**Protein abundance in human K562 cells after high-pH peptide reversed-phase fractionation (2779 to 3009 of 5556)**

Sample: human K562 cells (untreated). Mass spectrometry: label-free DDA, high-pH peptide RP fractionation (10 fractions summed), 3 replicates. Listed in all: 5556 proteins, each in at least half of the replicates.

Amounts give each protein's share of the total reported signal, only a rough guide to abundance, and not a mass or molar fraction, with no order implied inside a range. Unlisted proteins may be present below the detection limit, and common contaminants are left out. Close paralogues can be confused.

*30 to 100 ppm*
* ABCB10 (ATP-binding cassette sub-family B member 10, mitochondrial)
* ABCC4 (ATP-binding cassette sub-family C member 4)
* ACAD9 (Complex I assembly factor ACAD9, mitochondrial)
* ACYP1 (Acylphosphatase-1)
* ADPRS (ADP-ribosylhydrolase ARH3)
* AHCYL1 (S-adenosylhomocysteine hydrolase-like protein 1)
* AK6 (Adenylate kinase isoenzyme 6)
* AMD1 (S-adenosylmethionine decarboxylase proenzyme)
* ANKLE2 (Ankyrin repeat and LEM domain-containing protein 2)
* ANXA3 (Annexin A3)
* APIP (Methylthioribulose-1-phosphate dehydratase)
* ARF5 (ADP-ribosylation factor 5)
* ARFGAP1 (ADP-ribosylation factor GTPase-activating protein 1)
* ARFGAP3 (ADP-ribosylation factor GTPase-activating protein 3)
* ARPC3 (Actin-related protein 2/3 complex subunit 3)
* ARPC5 (Actin-related protein 2/3 complex subunit 5)
* ASCC2 (Activating signal cointegrator 1 complex subunit 2)
* ATG4B (Cysteine protease ATG4B)
* BAG4 (BAG family molecular chaperone regulator 4)
* BAIAP2L1 (BAR/IMD domain-containing adapter protein 2-like 1)
* BAX (Apoptosis regulator BAX)
* BICD2 (Protein bicaudal D homolog 2)
* BOD1L1 (Biorientation of chromosomes in cell division protein 1-like 1)
* BTAF1 (TATA-binding protein-associated factor 172)
* BUD23 (18S rRNA (guanine-N(7))-methyltransferase)
* C15orf40 (UPF0235 protein C15orf40)
* CANT1 (Soluble calcium-activated nucleotidase 1)
* CAPN7 (Calpain-7)
* CASP2 (Caspase-2)
* CAVIN2 (Caveolae-associated protein 2)
* CCNA2 (Cyclin-A2)
* CCNT1 (Cyclin-T1)
* CD59 (CD59 glycoprotein)
* CDK5RAP2 (CDK5 regulatory subunit-associated protein 2)
* CDK7 (Cyclin-dependent kinase 7)
* CDKAL1 (Threonylcarbamoyladenosine tRNA methylthiotransferase)
* CENPH (Centromere protein H)
* CEP192 (Centrosomal protein of 192 kDa)
* CEP76 (Centrosomal protein of 76 kDa)
* CEP85 (Centrosomal protein of 85 kDa)
* CHD2 (Chromodomain-helicase-DNA-binding protein 2)
* CIAO2A (Cytosolic iron-sulfur assembly component 2A)
* CLP1 (Polyribonucleotide 5'-hydroxyl-kinase Clp1)
* CNOT7 (CCR4-NOT transcription complex subunit 7)
* COG7 (Conserved oligomeric Golgi complex subunit 7)
* CORO2A (Coronin-2A)
* CPSF4 (Cleavage and polyadenylation specificity factor subunit 4)
* CTSB (Cathepsin B)
* DBR1 (Lariat debranching enzyme)
* DBT (Lipoamide acyltransferase component of branched-chain alpha-keto acid dehydrogenase complex, mitochondrial)
* DCTN4 (Dynactin subunit 4)
* DCUN1D1 (DCN1-like protein 1)
* DIP2B (Disco-interacting protein 2 homolog B)
* DMAP1 (DNA methyltransferase 1-associated protein 1)
* DNAAF10 (Dynein axonemal assembly factor 10)
* DNAJB4 (DnaJ homolog subfamily B member 4)
* DPH2 (2-(3-amino-3-carboxypropyl)histidine synthase subunit 2)
* EIF1AD (Probable RNA-binding protein EIF1AD)
* ELP4 (Elongator complex protein 4)
* ENDOG (Endonuclease G, mitochondrial)
* ESYT2 (Extended synaptotagmin-2)
* FAHD2A (Oxaloacetate tautomerase FAHD2A, mitochondrial)
* FAR1 (Fatty acyl-CoA reductase 1)
* FLAD1 (FAD synthase)
* FNTA (Protein farnesyltransferase/geranylgeranyltransferase type-1 subunit alpha)
* GAB1 (GRB2-associated-binding protein 1)
* GALK2 (N-acetylgalactosamine kinase)
* GATB (Glutamyl-tRNA(Gln) amidotransferase subunit B, mitochondrial)
* GCDH (Glutaryl-CoA dehydrogenase, mitochondrial)
* GYG1 (Glycogenin-1)
* HDAC7 (Histone deacetylase 7)
* HECTD1 (E3 ubiquitin-protein ligase HECTD1)
* HERC4 (Probable E3 ubiquitin-protein ligase HERC4)
* HIP1R (Huntingtin-interacting protein 1-related protein)
* HPCAL1 (Hippocalcin-like protein 1)
* HTRA2 (Serine protease HTRA2, mitochondrial)
* HYPK (Huntingtin-interacting protein K)
* IBTK (Inhibitor of Bruton tyrosine kinase)
* IKZF1 (DNA-binding protein Ikaros)
* IMPA1 (Inositol monophosphatase 1)
* INTS12 (Integrator complex subunit 12)
* INTS14 (Integrator complex subunit 14)
* INTS4 (Integrator complex subunit 4)
* ISG15 (Ubiquitin-like protein ISG15)
* ISY1 (Pre-mRNA-splicing factor ISY1 homolog)
* KSR1 (Kinase suppressor of Ras 1)
* LAMTOR5 (Ragulator complex protein LAMTOR5)
* LARP7 (La-related protein 7)
* LYN (Tyrosine-protein kinase Lyn)
* MAGEC2 (Melanoma-associated antigen C2)
* MAGI1 (Membrane-associated guanylate kinase, WW and PDZ domain-containing protein 1)
* MALSU1 (Mitochondrial assembly of ribosomal large subunit protein 1)
* MANF (Mesencephalic astrocyte-derived neurotrophic factor)
* MAP2K7 (Dual specificity mitogen-activated protein kinase kinase 7)
* MARCHF5 (E3 ubiquitin-protein ligase MARCHF5)
* MCAM (Cell surface glycoprotein MUC18)
* MCFD2 (Multiple coagulation factor deficiency protein 2)
* MCM3AP (Germinal-center associated nuclear protein)
* ME2 (NAD-dependent malic enzyme, mitochondrial)
* MGST3 (Glutathione S-transferase 3, mitochondrial)
* MICALL2 (MICAL-like protein 2)
* MIER1 (Mesoderm induction early response protein 1)
* MIS18A (Protein Mis18-alpha)
* MPC1 (Mitochondrial pyruvate carrier 1)
* MPC2 (Mitochondrial pyruvate carrier 2)
* MRPL28 (Large ribosomal subunit protein bL28m)
* MRPL3 (Large ribosomal subunit protein uL3m)
* MRPL46 (Large ribosomal subunit protein mL46)
* MRPS12 (Small ribosomal subunit protein uS12m)
* MRPS2 (Small ribosomal subunit protein uS2m)
* MRS2 (Magnesium transporter MRS2 homolog, mitochondrial)
* MSI2 (RNA-binding protein Musashi homolog 2)
* MTX1 (Metaxin-1)
* NAPRT (Nicotinate phosphoribosyltransferase)
* NCOA5 (Nuclear receptor coactivator 5)
* NCOR1 (Nuclear receptor corepressor 1)
* NDUFA6 (NADH dehydrogenase [ubiquinone] 1 alpha subcomplex subunit 6)
* NDUFB11 (NADH dehydrogenase [ubiquinone] 1 beta subcomplex subunit 11, mitochondrial)
* NDUFS5 (NADH dehydrogenase [ubiquinone] iron-sulfur protein 5)
* NDUFS6 (NADH dehydrogenase [ubiquinone] iron-sulfur protein 6, mitochondrial)
* NEDD4 (E3 ubiquitin-protein ligase NEDD4)
* NEK9 (Serine/threonine-protein kinase Nek9)
* NHLRC2 (NHL repeat-containing protein 2)
* NMI (N-myc-interactor)
* NMU (Neuromedin-U)
* NOC3L (Nucleolar complex protein 3 homolog)
* NRF1 (Nuclear respiratory factor 1)
* NSDHL (Sterol-4-alpha-carboxylate 3-dehydrogenase, decarboxylating)
* NUB1 (NEDD8 ultimate buster 1)
* NUDCD3 (NudC domain-containing protein 3)
* NUP58 (Nucleoporin p58/p45)
* OXA1L (Mitochondrial inner membrane protein OXA1L)
* PAXBP1 (PAX3- and PAX7-binding protein 1)
* PCIF1 (mRNA (2'-O-methyladenosine-N(6)-)-methyltransferase)
* PDIA5 (Protein disulfide-isomerase A5)
* PDRG1 (p53 and DNA damage-regulated protein 1)
* PELO (Protein pelota homolog)
* PGRMC2 (Membrane-associated progesterone receptor component 2)
* PLCB3 (1-phosphatidylinositol 4,5-bisphosphate phosphodiesterase beta-3)
* PLCD1 (1-phosphatidylinositol 4,5-bisphosphate phosphodiesterase delta-1)
* PLD3 (5'-3' exonuclease PLD3)
* POGZ (Pogo transposable element with ZNF domain)
* POLB (DNA polymerase beta)
* POLR1F (DNA-directed RNA polymerase I subunit RPA43)
* POLR2D (DNA-directed RNA polymerase II subunit RPB4)
* POLR2E (DNA-directed RNA polymerases I, II, and III subunit RPABC1)
* POLR3B (DNA-directed RNA polymerase III subunit RPC2)
* POLR3D (DNA-directed RNA polymerase III subunit RPC4)
* PPHLN1 (Periphilin-1)
* PPOX (Protoporphyrinogen oxidase)
* PRC1 (Protein regulator of cytokinesis 1)
* PRCC (Proline-rich protein PRCC)
* PRKAB1 (5'-AMP-activated protein kinase subunit beta-1)
* PRPF39 (Pre-mRNA-processing factor 39)
* PRPS2 (Ribose-phosphate pyrophosphokinase 2)
* PSPH (Phosphoserine phosphatase)
* PTRH2 (Peptidyl-tRNA hydrolase 2, mitochondrial)
* PURA (Transcriptional activator protein Pur-alpha)
* QRICH1 (Transcriptional regulator QRICH1)
* QRSL1 (Glutamyl-tRNA(Gln) amidotransferase subunit A, mitochondrial)
* QTRT1 (Queuine tRNA-ribosyltransferase catalytic subunit 1)
* RAB1B (Ras-related protein Rab-1B)
* RAB43 (Ras-related protein Rab-43)
* RABEP1 (Rab GTPase-binding effector protein 1)
* RABL3 (Rab-like protein 3)
* RCSD1 (CapZ-interacting protein)
* REPIN1 (DNA-binding protein REPIN1)
* RLIG1 (RNA ligase 1)
* RNASEH2A (Ribonuclease H2 subunit A)
* RNF113A (E3 ubiquitin-protein ligase RNF113A)
* RNF114 (E3 ubiquitin-protein ligase RNF114)
* RNF2 (E3 ubiquitin-protein ligase RING2)
* RPTOR (Regulatory-associated protein of mTOR)
* RSBN1L (Lysine-specific demethylase RSBN1L)
* RTCA (RNA 3'-terminal phosphate cyclase)
* SCCPDH (Saccharopine dehydrogenase-like oxidoreductase)
* SGO1 (Shugoshin 1)
* SHMT1 (Serine hydroxymethyltransferase, cytosolic)
* SHPRH (E3 ubiquitin-protein ligase SHPRH)
* SLC25A17 (Peroxisomal membrane protein PMP34)
* SLC25A20 (Mitochondrial carnitine/acylcarnitine carrier protein)
* SLC25A24 (Mitochondrial adenyl nucleotide antiporter SLC25A24)
* SLC25A4 (ADP/ATP translocase 1)
* SLC4A1AP (Kanadaptin)
* SMARCD1 (SWI/SNF-related matrix-associated actin-dependent regulator of chromatin subfamily D member 1)
* SRBD1 (S1 RNA-binding domain-containing protein 1)
* SRP19 (Signal recognition particle 19 kDa protein)
* SRPRB (Signal recognition particle receptor subunit beta)
* SSNA1 (Microtubule nucleation factor SSNA1)
* STK4 (Serine/threonine-protein kinase 4)
* STRIP1 (Striatin-interacting protein 1)
* STX6 (Syntaxin-6)
* STXBP5 (Syntaxin-binding protein 5)
* SUDS3 (Sin3 histone deacetylase corepressor complex component SDS3)
* SUMO1 (Small ubiquitin-related modifier 1)
* SUPT4H1 (Transcription elongation factor SPT4)
* TAB1 (TGF-beta-activated kinase 1 and MAP3K7-binding protein 1)
* TAF10 (Transcription initiation factor TFIID subunit 10)
* TFCP2 (Alpha-globin transcription factor CP2)
* TGFB1 (Transforming growth factor beta-1 proprotein)
* TLE3 (Transducin-like enhancer protein 3)
* TMED10 (Transmembrane emp24 domain-containing protein 10)
* TMEM11 (Transmembrane protein 11, mitochondrial)
* TMEM70 (Transmembrane protein 70, mitochondrial)
* TNIK (TRAF2 and NCK-interacting protein kinase)
* TRAPPC12 (Trafficking protein particle complex subunit 12)
* TRIP12 (E3 ubiquitin-protein ligase TRIP12)
* TRNT1 (CCA tRNA nucleotidyltransferase 1, mitochondrial)
* TTI2 (TELO2-interacting protein 2)
* UBL7 (Ubiquitin-like protein 7)
* UBR3 (E3 ubiquitin-protein ligase UBR3)
* UPF2 (Regulator of nonsense transcripts 2)
* UPF3B (Regulator of nonsense transcripts 3B)
* UQCR10 (Cytochrome b-c1 complex subunit 9)
* USP19 (Ubiquitin carboxyl-terminal hydrolase 19)
* USP3 (Ubiquitin carboxyl-terminal hydrolase 3)
* UTP3 (Something about silencing protein 10)
* VPS13C (Intermembrane lipid transfer protein VPS13C)
* VPS16 (Vacuolar protein sorting-associated protein 16 homolog)
* VPS26B (Vacuolar protein sorting-associated protein 26B)
* WDR55 (WD repeat-containing protein 55)
* WDR76 (WD repeat-containing protein 76)
* YDJC (Carbohydrate deacetylase)
* ZC3H7B (Zinc finger CCCH domain-containing protein 7B)
* ZCCHC3 (Zinc finger CCHC domain-containing protein 3)
* ZFC3H1 (Zinc finger C3H1 domain-containing protein)
* ZFP36L2 (mRNA decay activator protein ZFP36L2)
* ZFPM1 (Zinc finger protein ZFPM1)
* ZNF281 (Zinc finger protein 281)
* ZNF592 (Zinc finger protein 592)
* ZWILCH (Protein zwilch homolog)